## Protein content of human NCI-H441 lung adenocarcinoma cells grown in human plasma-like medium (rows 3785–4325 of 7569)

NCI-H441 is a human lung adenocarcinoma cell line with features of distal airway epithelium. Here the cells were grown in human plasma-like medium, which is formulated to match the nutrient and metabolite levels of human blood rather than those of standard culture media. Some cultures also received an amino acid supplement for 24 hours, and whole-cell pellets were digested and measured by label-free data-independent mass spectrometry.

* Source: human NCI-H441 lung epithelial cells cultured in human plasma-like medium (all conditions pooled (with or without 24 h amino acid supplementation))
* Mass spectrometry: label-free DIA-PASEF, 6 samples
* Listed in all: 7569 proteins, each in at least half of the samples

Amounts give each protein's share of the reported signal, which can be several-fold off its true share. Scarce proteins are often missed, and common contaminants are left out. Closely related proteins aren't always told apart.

| gene name | accession | share (ppm) | seen in |
| --- | --- | --- | --- |
| WDR13 | Q9H1Z4 | 30 | 6/6 |
| HSPA2 | P54652 | 30 | 6/6 |
| URM1 | Q9BTM9 | 30 | 6/6 |
| VIRMA | Q69YN4 | 30 | 6/6 |
| PAK4 | O96013 | 30 | 6/6 |
| CD276 | Q5ZPR3 | 30 | 6/6 |
| MTIF2 | P46199 | 30 | 6/6 |
| PTK7 | Q13308 | 30 | 6/6 |
| CSNK1D | P48730 | 30 | 6/6 |
| NUDT16L1 | Q9BRJ7 | 30 | 6/6 |
| PIH1D1 | Q9NWS0 | 30 | 6/6 |
| SAAL1 | Q96ER3 | 30 | 6/6 |
| FYCO1 | Q9BQS8 | 30 | 6/6 |
| LGALS7 | P47929 | 30 | 6/6 |
| WWP2 | O00308 | 30 | 6/6 |
| YRDC | Q86U90 | 30 | 6/6 |
| SLC37A4 | O43826 | 30 | 6/6 |
| MYO19 | Q96H55 | 30 | 6/6 |
| TBCK | Q8TEA7 | 30 | 6/6 |
| ATP5IF1 | Q9UII2 | 30 | 6/6 |
| SMG8 | Q8ND04 | 30 | 6/6 |
| TRMT1 | Q9NXH9 | 30 | 6/6 |
| RNASEH2A | O75792 | 30 | 6/6 |
| RAB12 | Q6IQ22 | 30 | 6/6 |
| TP53 | P04637 | 30 | 6/6 |
| SLC4A1AP | Q9BWU0 | 30 | 6/6 |
| RCHY1 | Q96PM5 | 30 | 6/6 |
| EEFSEC | P57772 | 30 | 6/6 |
| CC2D1B | Q5T0F9 | 30 | 6/6 |
| ALG12 | Q9BV10 | 30 | 6/6 |
| RBM33 | Q96EV2 | 30 | 6/6 |
| SPAG5 | Q96R06 | 30 | 6/6 |
| ATP6V1F | Q16864 | 30 | 6/6 |
| TOE1 | Q96GM8 | 30 | 6/6 |
| GGA3 | Q9NZ52 | 30 | 6/6 |
| AKTIP | Q9H8T0 | 30 | 6/6 |
| DHX57 | Q6P158 | 30 | 6/6 |
| MFF | Q9GZY8 | 30 | 6/6 |
| RFC1 | P35251 | 30 | 6/6 |
| ZMYM3 | Q14202 | 30 | 6/6 |
| TSSC4 | Q9Y5U2 | 30 | 6/6 |
| PDF | Q9HBH1 | 30 | 6/6 |
| CRAT | P43155 | 30 | 6/6 |
| LIPA | P38571 | 30 | 6/6 |
| ZFAND6 | Q6FIF0 | 30 | 6/6 |
| HDAC6 | Q9UBN7 | 30 | 6/6 |
| COX7A2L | O14548 | 30 | 6/6 |
| ANO10 | Q9NW15 | 30 | 6/6 |
| NTMT1 | Q9BV86 | 30 | 6/6 |
| YY1 | P25490 | 30 | 6/6 |
| DDR1 | Q08345 | 30 | 6/6 |
| FOSL1 | P15407 | 30 | 6/6 |
| ACYP1 | P07311 | 30 | 6/6 |
| POLA2 | Q14181 | 30 | 6/6 |
| PPIL1 | Q9Y3C6 | 30 | 6/6 |
| POLD2 | P49005 | 29 | 6/6 |
| ATP13A2 | Q9NQ11 | 29 | 6/6 |
| S100A2 | P29034 | 29 | 6/6 |
| NLRX1 | Q86UT6 | 29 | 6/6 |
| MIPEP | Q99797 | 29 | 6/6 |
| TRUB1 | Q8WWH5 | 29 | 6/6 |
| LMAN2L | Q9H0V9 | 29 | 6/6 |
| NDC1 | Q9BTX1 | 29 | 6/6 |
| MED20 | Q9H944 | 29 | 6/6 |
| UBE4B | O95155 | 29 | 6/6 |
| DENND10 | Q8TCE6 | 29 | 6/6 |
| UACA | Q9BZF9 | 29 | 6/6 |
| GEMIN2 | O14893 | 29 | 6/6 |
| CPSF4 | O95639 | 29 | 6/6 |
| SMG9 | Q9H0W8 | 29 | 6/6 |
| LGALS4 | P56470 | 29 | 6/6 |
| GINS2 | Q9Y248 | 29 | 6/6 |
| AHCTF1 | Q8WYP5 | 29 | 6/6 |
| BCAM | P50895 | 29 | 6/6 |
| MALT1 | Q9UDY8 | 29 | 6/6 |
| PDXP | Q96GD0 | 29 | 6/6 |
| VPS16 | Q9H269 | 29 | 6/6 |
| SUDS3 | Q9H7L9 | 29 | 6/6 |
| C3 | P01024 | 29 | 6/6 |
| PDCD2L | Q9BRP1 | 29 | 6/6 |
| GRIPAP1 | Q4V328 | 29 | 6/6 |
| LANCL2 | Q9NS86 | 29 | 6/6 |
| TSEN34 | Q9BSV6 | 29 | 6/6 |
| LTN1 | O94822 | 29 | 6/6 |
| CRLF3 | Q8IUI8 | 29 | 6/6 |
| RANBP3 | Q9H6Z4 | 29 | 6/6 |
| ZFAND1 | Q8TCF1 | 29 | 6/6 |
| DIPK2A | Q8NDZ4 | 29 | 6/6 |
| AARSD1 | Q9BTE6 | 29 | 6/6 |
| CERT1 | Q9Y5P4 | 29 | 6/6 |
| ARFRP1 | Q13795 | 29 | 6/6 |
| PDLIM2 | Q96JY6 | 29 | 6/6 |
| KIDINS220 | Q9ULH0 | 29 | 6/6 |
| SNTB2 | Q13425 | 29 | 6/6 |
| STX19 | Q8N4C7 | 29 | 6/6 |
| MTPAP | Q9NVV4 | 29 | 6/6 |
| AKR1B10 | O60218 | 29 | 6/6 |
| ERGIC2 | Q96RQ1 | 29 | 6/6 |
| PHAX | Q9H814 | 29 | 6/6 |
| CKMT1A | P12532 | 29 | 6/6 |
| TAOK3 | Q9H2K8 | 29 | 6/6 |
| CNOT2 | Q9NZN8 | 29 | 6/6 |
| TIMMDC1 | Q9NPL8 | 29 | 6/6 |
| PFDN1 | O60925 | 29 | 6/6 |
| TTC9C | Q8N5M4 | 29 | 6/6 |
| MRPS25 | P82663 | 29 | 6/6 |
| FCHO2 | Q0JRZ9 | 29 | 6/6 |
| NF1 | P21359 | 29 | 6/6 |
| BIN3 | Q9NQY0 | 29 | 6/6 |
| MED1 | Q15648 | 29 | 6/6 |
| PATL1 | Q86TB9 | 29 | 6/6 |
| DPP4 | P27487 | 29 | 6/6 |
| MTMR1 | Q13613 | 29 | 6/6 |
| SYVN1 | Q86TM6 | 29 | 6/6 |
| NTHL1 | P78549 | 29 | 6/6 |
| PHF23 | Q9BUL5 | 29 | 6/6 |
| FHL3 | Q13643 | 29 | 6/6 |
| METTL9 | Q9H1A3 | 29 | 6/6 |
| RNF113A | O15541 | 29 | 6/6 |
| NUMB | P49757 | 29 | 6/6 |
| GOLGA4 | Q13439 | 29 | 6/6 |
| SGF29 | Q96ES7 | 29 | 6/6 |
| STK38 | Q15208 | 29 | 6/6 |
| VPS33A | Q96AX1 | 29 | 6/6 |
| FLYWCH1 | Q4VC44 | 29 | 6/6 |
| TMEM209 | Q96SK2 | 29 | 6/6 |
| TUT4 | Q5TAX3 | 29 | 6/6 |
| ARMC8 | Q8IUR7 | 29 | 6/6 |
| NAT1 | P18440 | 29 | 6/6 |
| AKR7A3 | O95154 | 29 | 6/6 |
| CLPP | Q16740 | 29 | 6/6 |
| HSD17B6 | O14756 | 29 | 6/6 |
| XRN1 | Q8IZH2 | 29 | 6/6 |
| RBM7 | Q9Y580 | 29 | 6/6 |
| ASCC2 | Q9H1I8 | 29 | 6/6 |
| CGGBP1 | Q9UFW8 | 29 | 6/6 |
| VPS72 | Q15906 | 28 | 6/6 |
| STRN4 | Q9NRL3 | 28 | 6/6 |
| FNDC3A | Q9Y2H6 | 28 | 6/6 |
| CHML | P26374 | 28 | 6/6 |
| VPS13C | Q709C8 | 28 | 6/6 |
| SMYD3 | Q9H7B4 | 28 | 6/6 |
| ORC5 | O43913 | 28 | 6/6 |
| PARS2 | Q7L3T8 | 28 | 6/6 |
| CHTF18 | Q8WVB6 | 28 | 6/6 |
| MTG1 | Q9BT17 | 28 | 6/6 |
| GATB | O75879 | 28 | 6/6 |
| GRM1 | Q13255 | 28 | 6/6 |
| CHD1 | O14646 | 28 | 6/6 |
| SNX17 | Q15036 | 28 | 6/6 |
| GTSE1 | Q9NYZ3 | 28 | 6/6 |
| MAPK9 | P45984 | 28 | 6/6 |
| MYCBP2 | O75592 | 28 | 6/6 |
| NCKIPSD | Q9NZQ3 | 28 | 6/6 |
| SLC4A2 | P04920 | 28 | 6/6 |
| USP8 | P40818 | 28 | 6/6 |
| CEP170 | Q5SW79 | 28 | 6/6 |
| NECTIN2 | Q92692 | 28 | 6/6 |
| CCDC90B | Q9GZT6 | 28 | 6/6 |
| LGALS8 | O00214 | 28 | 6/6 |
| INTS11 | Q5TA45 | 28 | 6/6 |
| ANK3 | Q12955 | 28 | 6/6 |
| NSMCE1 | Q8WV22 | 28 | 6/6 |
| FNTB | P49356 | 28 | 6/6 |
| ALDH3A1 | P30838 | 28 | 3/6 |
| RAI14 | Q9P0K7 | 28 | 6/6 |
| GPAT4 | Q86UL3 | 28 | 6/6 |
| C1orf122 | Q6ZSJ8 | 28 | 6/6 |
| TOR3A | Q9H497 | 28 | 6/6 |
| NME7 | Q9Y5B8 | 28 | 6/6 |
| PDRG1 | Q9NUG6 | 28 | 6/6 |
| CTU2 | Q2VPK5 | 28 | 6/6 |
| H1-2 | P16403 | 28 | 6/6 |
| TAB1 | Q15750 | 28 | 6/6 |
| TRAPPC4 | Q9Y296 | 28 | 6/6 |
| RCC1L | Q96I51 | 28 | 6/6 |
| AKT1 | P31749 | 28 | 6/6 |
| DNTTIP2 | Q5QJE6 | 28 | 6/6 |
| TACC3 | Q9Y6A5 | 28 | 6/6 |
| MORF4L1 | Q9UBU8 | 28 | 6/6 |
| ANKRD28 | O15084 | 28 | 6/6 |
| TMED1 | Q13445 | 28 | 6/6 |
| TNPO2 | O14787 | 28 | 6/6 |
| NT5C3A | Q9H0P0 | 28 | 6/6 |
| ARHGEF12 | Q9NZN5 | 28 | 6/6 |
| AIG1 | Q9NVV5 | 28 | 6/6 |
| SDR39U1 | Q9NRG7 | 28 | 6/6 |
| SLMAP | Q14BN4 | 28 | 6/6 |
| TDRKH | Q9Y2W6 | 28 | 6/6 |
| AIDA | Q96BJ3 | 28 | 6/6 |
| RBBP6 | Q7Z6E9 | 28 | 6/6 |
| ARIH1 | Q9Y4X5 | 28 | 6/6 |
| POGLUT1 | Q8NBL1 | 28 | 6/6 |
| STK3 | Q13188 | 28 | 6/6 |
| RACGAP1 | Q9H0H5 | 28 | 6/6 |
| CPPED1 | Q9BRF8 | 28 | 6/6 |
| DCAKD | Q8WVC6 | 28 | 6/6 |
| SIL1 | Q9H173 | 28 | 6/6 |
| REPS1 | Q96D71 | 28 | 6/6 |
| COMMD10 | Q9Y6G5 | 28 | 6/6 |
| TIMM8A | O60220 | 28 | 6/6 |
| PPIP5K2 | O43314 | 28 | 6/6 |
| DHRS11 | Q6UWP2 | 28 | 6/6 |
| MEAF6 | Q9HAF1 | 28 | 6/6 |
| INTS6 | Q9UL03 | 28 | 6/6 |
| JAGN1 | Q8N5M9 | 28 | 6/6 |
| AKT1S1 | Q96B36 | 28 | 6/6 |
| ANAPC1 | Q9H1A4 | 28 | 6/6 |
| TMX4 | Q9H1E5 | 28 | 6/6 |
| WIPI2 | Q9Y4P8 | 28 | 6/6 |
| RIOK3 | O14730 | 28 | 6/6 |
| MTOR | P42345 | 28 | 6/6 |
| ZNF330 | Q9Y3S2 | 28 | 6/6 |
| RPF1 | Q9H9Y2 | 28 | 6/6 |
| ELP3 | Q9H9T3 | 28 | 6/6 |
| PEX16 | Q9Y5Y5 | 28 | 6/6 |
| PI4KA | P42356 | 28 | 6/6 |
| APOL2 | Q9BQE5 | 28 | 6/6 |
| CETN2 | P41208 | 27 | 6/6 |
| SULT1A3 | P0DMM9 | 27 | 6/6 |
| RTN4IP1 | Q8WWV3 | 27 | 6/6 |
| CHCHD6 | Q9BRQ6 | 27 | 6/6 |
| EDC3 | Q96F86 | 27 | 6/6 |
| FLYWCH2 | Q96CP2 | 27 | 6/6 |
| SMDT1 | Q9H4I9 | 27 | 6/6 |
| INPP5B | P32019 | 27 | 6/6 |
| AMFR | Q9UKV5 | 27 | 6/6 |
| ASPM | Q8IZT6 | 27 | 6/6 |
| CNOT7 | Q9UIV1 | 27 | 6/6 |
| ARHGAP18 | Q8N392 | 27 | 6/6 |
| FAM111B | Q6SJ93 | 27 | 6/6 |
| GNPTG | Q9UJJ9 | 27 | 6/6 |
| NMNAT1 | Q9HAN9 | 27 | 6/6 |
| PEX6 | Q13608 | 27 | 6/6 |
| RRP7A | Q9Y3A4 | 27 | 6/6 |
| GINS1 | Q14691 | 27 | 6/6 |
| ENDOG | Q14249 | 27 | 6/6 |
| MKLN1 | Q9UL63 | 27 | 6/6 |
| ITSN2 | Q9NZM3 | 27 | 6/6 |
| CBS | P35520 | 27 | 6/6 |
| NSUN5 | Q96P11 | 27 | 6/6 |
| TRIM4 | Q9C037 | 27 | 6/6 |
| DLGAP5 | Q15398 | 27 | 6/6 |
| GLA | P06280 | 27 | 6/6 |
| SCPEP1 | Q9HB40 | 27 | 6/6 |
| NXT1 | Q9UKK6 | 27 | 6/6 |
| DIAPH2 | O60879 | 27 | 6/6 |
| NFXL1 | Q6ZNB6 | 27 | 6/6 |
| CLASP2 | O75122 | 27 | 6/6 |
| OTUD4 | Q01804 | 27 | 6/6 |
| ADISSP | Q9GZN8 | 27 | 6/6 |
| GGA2 | Q9UJY4 | 27 | 6/6 |
| ACSS2 | Q9NR19 | 27 | 6/6 |
| DGKA | P23743 | 27 | 6/6 |
| FERMT1 | Q9BQL6 | 27 | 6/6 |
| TMF1 | P82094 | 27 | 6/6 |
| PPP6R1 | Q9UPN7 | 27 | 6/6 |
| TRIM26 | Q12899 | 27 | 6/6 |
| HIRIP3 | Q9BW71 | 27 | 6/6 |
| TRAPPC6B | Q86SZ2 | 27 | 6/6 |
| PLPP2 | O43688 | 27 | 6/6 |
| NFU1 | Q9UMS0 | 27 | 6/6 |
| TUBGCP3 | Q96CW5 | 27 | 6/6 |
| DHRS13 | Q6UX07 | 27 | 6/6 |
| ACP3 | P15309 | 27 | 6/6 |
| TMEM263 | Q8WUH6 | 27 | 6/6 |
| EPHB4 | P54760 | 27 | 6/6 |
| BRD2 | P25440 | 27 | 6/6 |
| HSPA13 | P48723 | 27 | 6/6 |
| SYNRG | Q9UMZ2 | 27 | 6/6 |
| GINS4 | Q9BRT9 | 27 | 6/6 |
| INTS13 | Q9NVM9 | 27 | 6/6 |
| AURKB | Q96GD4 | 27 | 6/6 |
| SMURF1 | Q9HCE7 | 27 | 4/6 |
| CLIC3 | O95833 | 27 | 6/6 |
| CBR4 | Q8N4T8 | 27 | 6/6 |
| MBD2 | Q9UBB5 | 27 | 6/6 |
| RPL26L1 | Q9UNX3 | 27 | 6/6 |
| FOXRED1 | Q96CU9 | 27 | 6/6 |
| AKAP8L | Q9ULX6 | 27 | 6/6 |
| WASH6P | Q9NQA3 | 27 | 6/6 |
| MED23 | Q9ULK4 | 27 | 6/6 |
| TRIM5 | Q9C035 | 27 | 6/6 |
| WDR89 | Q96FK6 | 27 | 6/6 |
| DYRK1A | Q13627 | 27 | 6/6 |
| PAM | P19021 | 27 | 6/6 |
| MYO9B | Q13459 | 27 | 6/6 |
| ERCC2 | P18074 | 27 | 6/6 |
| TUBGCP5 | Q96RT8 | 27 | 6/6 |
| MSI2 | Q96DH6 | 27 | 6/6 |
| PHKA1 | P46020 | 27 | 6/6 |
| CYSRT1 | A8MQ03 | 27 | 6/6 |
| ARL8A | Q96BM9 | 27 | 6/6 |
| GPATCH4 | Q5T3I0 | 27 | 6/6 |
| CLN5 | O75503 | 27 | 6/6 |
| SNUPN | O95149 | 27 | 6/6 |
| PARL | Q9H300 | 27 | 6/6 |
| DLG3 | Q92796 | 27 | 6/6 |
| OTULINL | Q9NUU6 | 27 | 6/6 |
| B3GALT6 | Q96L58 | 27 | 6/6 |
| RPP40 | O75818 | 27 | 6/6 |
| SLC7A11 | Q9UPY5 | 27 | 6/6 |
| NBAS | A2RRP1 | 26 | 6/6 |
| TAF4 | O00268 | 26 | 6/6 |
| CDS1 | Q92903 | 26 | 6/6 |
| AUH | Q13825 | 26 | 6/6 |
| CDC42EP4 | Q9H3Q1 | 26 | 6/6 |
| ISG20L2 | Q9H9L3 | 26 | 6/6 |
| MBOAT1 | Q6ZNC8 | 26 | 6/6 |
| MOCS2 | O96007 | 26 | 6/6 |
| CLCN7 | P51798 | 26 | 6/6 |
| SYNE2 | Q8WXH0 | 26 | 6/6 |
| LUC7L | Q9NQ29 | 26 | 6/6 |
| NCAPG2 | Q86XI2 | 26 | 6/6 |
| SMPD1 | P17405 | 26 | 6/6 |
| SRCAP | Q6ZRS2 | 26 | 6/6 |
| PIK3R1 | P27986 | 26 | 6/6 |
| MTX3 | Q5HYI7 | 26 | 6/6 |
| HMMR | O75330 | 26 | 6/6 |
| NCBP2AS2 | Q69YL0 | 26 | 6/6 |
| RALGPS2 | Q86X27 | 26 | 6/6 |
| DDX55 | Q8NHQ9 | 26 | 6/6 |
| RNF40 | O75150 | 26 | 6/6 |
| NDUFAF7 | Q7L592 | 26 | 6/6 |
| WTAP | Q15007 | 26 | 6/6 |
| RBMX2 | Q9Y388 | 26 | 6/6 |
| DNAJC17 | Q9NVM6 | 26 | 6/6 |
| UBE2S | Q16763 | 26 | 6/6 |
| PRIM1 | P49642 | 26 | 6/6 |
| PKP4 | Q99569 | 26 | 6/6 |
| GPR89A/GPR89B | B7ZAQ6 | 26 | 6/6 |
| REEP4 | Q9H6H4 | 26 | 6/6 |
| RNF170 | Q96K19 | 26 | 6/6 |
| ARL6IP4 | Q66PJ3 | 26 | 6/6 |
| RPS6KC1 | Q96S38 | 26 | 6/6 |
| CRYBG3 | Q68DQ2 | 26 | 6/6 |
| SPRED2 | Q7Z698 | 26 | 6/6 |
| TK2 | O00142 | 26 | 6/6 |
| ABHD5 | Q8WTS1 | 26 | 6/6 |
| CDC27 | P30260 | 26 | 6/6 |
| NFKB2 | Q00653 | 26 | 6/6 |
| MCRIP1 | C9JLW8 | 26 | 6/6 |
| XPO6 | Q96QU8 | 26 | 6/6 |
| MICALL1 | Q8N3F8 | 26 | 6/6 |
| CAPN7 | Q9Y6W3 | 26 | 6/6 |
| POLR2K | P53803 | 26 | 6/6 |
| PNMA2 | Q9UL42 | 26 | 6/6 |
| TIMELESS | Q9UNS1 | 26 | 6/6 |
| C1GALT1C1 | Q96EU7 | 26 | 6/6 |
| FRMD8 | Q9BZ67 | 26 | 6/6 |
| TBC1D10B | Q4KMP7 | 26 | 6/6 |
| CBX4 | O00257 | 26 | 6/6 |
| PIK3C3 | Q8NEB9 | 26 | 6/6 |
| RRM2B | Q7LG56 | 26 | 6/6 |
| DNAAF10 | Q96MX6 | 26 | 6/6 |
| GRAMD4 | Q6IC98 | 26 | 6/6 |
| IFIT5 | Q13325 | 26 | 6/6 |
| MINDY3 | Q9H8M7 | 26 | 6/6 |
| PPP4R2 | Q9NY27 | 26 | 6/6 |
| RUNX1 | Q01196 | 26 | 6/6 |
| DHTKD1 | Q96HY7 | 26 | 6/6 |
| KCTD14 | Q9BQ13 | 26 | 6/6 |
| BRAF | P15056 | 26 | 6/6 |
| DPCD | Q9BVM2 | 26 | 6/6 |
| PODXL | O00592 | 26 | 6/6 |
| CHCHD4 | Q8N4Q1 | 26 | 6/6 |
| TMEM167B | Q9NRX6 | 26 | 6/6 |
| CDC34 | P49427 | 26 | 6/6 |
| FCF1 | Q9Y324 | 26 | 6/6 |
| FYTTD1 | Q96QD9 | 26 | 6/6 |
| NCOR2 | Q9Y618 | 26 | 6/6 |
| SCFD2 | Q8WU76 | 26 | 6/6 |
| WDR48 | Q8TAF3 | 26 | 6/6 |
| EARS2 | Q5JPH6 | 26 | 6/6 |
| SH3BGRL2 | Q9UJC5 | 26 | 6/6 |
| AGPAT3 | Q9NRZ7 | 26 | 6/6 |
| L3HYPDH | Q96EM0 | 26 | 6/6 |
| FAM76B | Q5HYJ3 | 26 | 6/6 |
| NSL1 | Q96IY1 | 26 | 6/6 |
| CEMIP | Q8WUJ3 | 26 | 6/6 |
| DUSP6 | Q16828 | 26 | 6/6 |
| AUP1 | Q9Y679 | 26 | 6/6 |
| ATF7IP | Q6VMQ6 | 26 | 6/6 |
| AGTRAP | Q6RW13 | 26 | 6/6 |
| ATP6AP2 | O75787 | 26 | 6/6 |
| ASAP1 | Q9ULH1 | 26 | 6/6 |
| SDC1 | P18827 | 26 | 6/6 |
| FASTKD5 | Q7L8L6 | 26 | 6/6 |
| SPIN1 | Q9Y657 | 26 | 6/6 |
| GEMIN6 | Q8WXD5 | 26 | 6/6 |
| HOOK3 | Q86VS8 | 25 | 6/6 |
| RDH10 | Q8IZV5 | 25 | 6/6 |
| STEAP2 | Q8NFT2 | 25 | 6/6 |
| CCN1 | O00622 | 25 | 6/6 |
| INTS3 | Q68E01 | 25 | 6/6 |
| TWF1 | Q12792 | 25 | 6/6 |
| AFG2B | Q9BVQ7 | 25 | 6/6 |
| MSH3 | P20585 | 25 | 6/6 |
| CDC20 | Q12834 | 25 | 6/6 |
| TRIOBP | Q9H2D6 | 25 | 6/6 |
| DDA1 | Q9BW61 | 25 | 6/6 |
| UCKL1 | Q9NWZ5 | 25 | 6/6 |
| PANK2 | Q9BZ23 | 25 | 6/6 |
| TXNRD3 | Q86VQ6 | 25 | 6/6 |
| NACC1 | Q96RE7 | 25 | 6/6 |
| GDPGP1 | Q6ZNW5 | 25 | 6/6 |
| RWDD1 | Q9H446 | 25 | 6/6 |
| RBM42 | Q9BTD8 | 25 | 6/6 |
| CDS2 | O95674 | 25 | 6/6 |
| OSBPL2 | Q9H1P3 | 25 | 6/6 |
| CCDC25 | Q86WR0 | 25 | 6/6 |
| AAGAB | Q6PD74 | 25 | 6/6 |
| KDM5A | P29375 | 25 | 6/6 |
| RSL24D1 | Q9UHA3 | 25 | 6/6 |
| POGZ | Q7Z3K3 | 25 | 6/6 |
| CCDC9 | Q9Y3X0 | 25 | 6/6 |
| TOX4 | O94842 | 25 | 6/6 |
| MED15 | Q96RN5 | 25 | 6/6 |
| DHRS1 | Q96LJ7 | 25 | 6/6 |
| MT-ND2 | P03891 | 25 | 6/6 |
| MDK | P21741 | 25 | 6/6 |
| TMLHE | Q9NVH6 | 25 | 6/6 |
| ITGA6 | P23229 | 25 | 6/6 |
| IRS2 | Q9Y4H2 | 25 | 6/6 |
| SLC35A4 | L0R6Q1 | 25 | 6/6 |
| MBD1 | Q9UIS9 | 25 | 6/6 |
| MYO5A | Q9Y4I1 | 25 | 6/6 |
| NOM1 | Q5C9Z4 | 25 | 6/6 |
| GLE1 | Q53GS7 | 25 | 6/6 |
| NOA1 | Q8NC60 | 25 | 6/6 |
| PNPLA6 | Q8IY17 | 25 | 6/6 |
| GCC2 | Q8IWJ2 | 25 | 6/6 |
| SRFBP1 | Q8NEF9 | 25 | 6/6 |
| RNASEH2B | Q5TBB1 | 25 | 6/6 |
| TRAPPC2L | Q9UL33 | 25 | 6/6 |
| VIPAS39 | Q9H9C1 | 25 | 6/6 |
| SUGP1 | Q8IWZ8 | 25 | 6/6 |
| CAMKK2 | Q96RR4 | 25 | 6/6 |
| GDF15 | Q99988 | 25 | 6/6 |
| HS2ST1 | Q7LGA3 | 25 | 6/6 |
| RGS3 | P49796 | 25 | 6/6 |
| DFFB | O76075 | 25 | 6/6 |
| ALG11 | Q2TAA5 | 25 | 6/6 |
| DYNLT3 | P51808 | 25 | 6/6 |
| FARP1 | Q9Y4F1 | 25 | 6/6 |
| NGDN | Q8NEJ9 | 25 | 6/6 |
| TRMT10A | Q8TBZ6 | 25 | 6/6 |
| MPC1 | Q9Y5U8 | 25 | 6/6 |
| PLA2G4A | P47712 | 25 | 6/6 |
| CHKA | P35790 | 25 | 6/6 |
| DOCK1 | Q14185 | 25 | 6/6 |
| EPB41L5 | Q9HCM4 | 25 | 6/6 |
| GET4 | Q7L5D6 | 25 | 6/6 |
| MYL6B | P14649 | 25 | 6/6 |
| METTL13 | Q8N6R0 | 25 | 6/6 |
| TARBP2 | Q15633 | 25 | 6/6 |
| AMACR | Q9UHK6 | 25 | 6/6 |
| COQ6 | Q9Y2Z9 | 25 | 6/6 |
| RABGEF1 | Q9UJ41 | 25 | 6/6 |
| SLC44A2 | Q8IWA5 | 25 | 6/6 |
| TOR1B | O14657 | 25 | 6/6 |
| CCDC97 | Q96F63 | 25 | 6/6 |
| ARHGAP8 | P85298 | 25 | 6/6 |
| GATAD2B | Q8WXI9 | 25 | 6/6 |
| SLC1A4 | P43007 | 25 | 6/6 |
| ACBD5 | Q5T8D3 | 24 | 6/6 |
| MPP1 | Q00013 | 24 | 6/6 |
| CRACR2A | Q9BSW2 | 24 | 6/6 |
| SNAPIN | O95295 | 24 | 6/6 |
| HIKESHI | Q53FT3 | 24 | 6/6 |
| RABEP1 | Q15276 | 24 | 6/6 |
| THBS1 | P07996 | 24 | 6/6 |
| ITFG1 | Q8TB96 | 24 | 6/6 |
| TLK1 | Q9UKI8 | 24 | 6/6 |
| PHKA2 | P46019 | 24 | 6/6 |
| SYTL2 | Q9HCH5 | 24 | 6/6 |
| ACAA2 | P42765 | 24 | 6/6 |
| SPOUT1 | Q5T280 | 24 | 6/6 |
| CDKAL1 | Q5VV42 | 24 | 6/6 |
| JAK1 | P23458 | 24 | 6/6 |
| PPP2R5A | Q15172 | 24 | 6/6 |
| DTNBP1 | Q96EV8 | 24 | 6/6 |
| MAFG | O15525 | 24 | 6/6 |
| CD274 | Q9NZQ7 | 24 | 6/6 |
| KRI1 | Q8N9T8 | 24 | 6/6 |
| BPTF | Q12830 | 24 | 6/6 |
| MANEA | Q5SRI9 | 24 | 6/6 |
| TJAP1 | Q5JTD0 | 24 | 6/6 |
| AKAP13 | Q12802 | 24 | 6/6 |
| PSMD10 | O75832 | 24 | 6/6 |
| ISCA2 | Q86U28 | 24 | 6/6 |
| ERC1 | Q8IUD2 | 24 | 6/6 |
| BRAT1 | Q6PJG6 | 24 | 6/6 |
| MNAT1 | P51948 | 24 | 6/6 |
| FAM120B | Q96EK7 | 24 | 6/6 |
| BABAM1 | Q9NWV8 | 24 | 6/6 |
| BLOC1S5 | Q8TDH9 | 24 | 6/6 |
| HIP1 | O00291 | 24 | 6/6 |
| RIGI | O95786 | 24 | 6/6 |
| NNMT | P40261 | 24 | 3/6 |
| SRD5A3 | Q9H8P0 | 24 | 6/6 |
| MED14 | O60244 | 24 | 6/6 |
| BCR | P11274 | 24 | 6/6 |
| RNPC3 | Q96LT9 | 24 | 6/6 |
| FXR2 | P51116 | 24 | 6/6 |
| IBTK | Q9P2D0 | 24 | 6/6 |
| CYBC1 | Q9BQA9 | 24 | 6/6 |
| SCRN3 | Q0VDG4 | 24 | 6/6 |
| MT-ND5 | P03915 | 24 | 6/6 |
| PRPF38B | Q5VTL8 | 24 | 6/6 |
| GPRC5C | Q9NQ84 | 24 | 4/6 |
| SCNN1A | P37088 | 24 | 6/6 |
| SMC5 | Q8IY18 | 24 | 6/6 |
| VTI1A | Q96AJ9 | 24 | 6/6 |
| NEK7 | Q8TDX7 | 24 | 6/6 |
| CCDC12 | Q8WUD4 | 24 | 6/6 |
| AGAP3 | Q96P47 | 24 | 6/6 |
| P3H1 | Q32P28 | 24 | 6/6 |
| TRIM33 | Q9UPN9 | 24 | 6/6 |
| CEMIP2 | Q9UHN6 | 24 | 6/6 |
| DHX33 | Q9H6R0 | 24 | 6/6 |
| BRD3 | Q15059 | 24 | 6/6 |
| WASHC2C | Q9Y4E1 | 24 | 6/6 |
| SLC25A19 | Q9HC21 | 24 | 6/6 |
| CCDC137 | Q6PK04 | 24 | 6/6 |
| PTPN9 | P43378 | 24 | 6/6 |
| OMA1 | Q96E52 | 24 | 6/6 |
| NR2C2AP | Q86WQ0 | 24 | 6/6 |
| RANBP6 | O60518 | 24 | 6/6 |
| SERINC1 | Q9NRX5 | 24 | 6/6 |
| AGFG2 | O95081 | 24 | 6/6 |
| OGFOD3 | Q6PK18 | 24 | 6/6 |
| FAM98C | Q17RN3 | 24 | 6/6 |
| PARP14 | Q460N5 | 24 | 6/6 |
| CLDND1 | Q9NY35 | 24 | 6/6 |
| MLPH | Q9BV36 | 24 | 6/6 |
| TSC2 | P49815 | 24 | 6/6 |
| FANCI | Q9NVI1 | 24 | 6/6 |
| PPFIBP1 | Q86W92 | 24 | 6/6 |
| COQ9 | O75208 | 24 | 6/6 |
| ALG9 | Q9H6U8 | 24 | 6/6 |